## Uncharacterized protein (PF3D7_0409000), Plasmodium falciparum [Q9U0J6]

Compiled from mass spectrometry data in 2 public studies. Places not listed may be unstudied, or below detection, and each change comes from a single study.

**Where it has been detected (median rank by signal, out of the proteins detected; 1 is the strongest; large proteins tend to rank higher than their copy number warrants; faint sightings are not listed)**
• cultured cells: no. 2000 of 4200 (1 study)
• gametocytes: no. 2700 of 4700 (1 study)

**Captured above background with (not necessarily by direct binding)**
• SPM3-BirA*-GFP pull-down vs parental control pull-down [streptavidin pull-downs from Plasmodium falciparum 3D7-iGP stage III gametocytes grown in human erythrocytes]: 2-fold (n=3)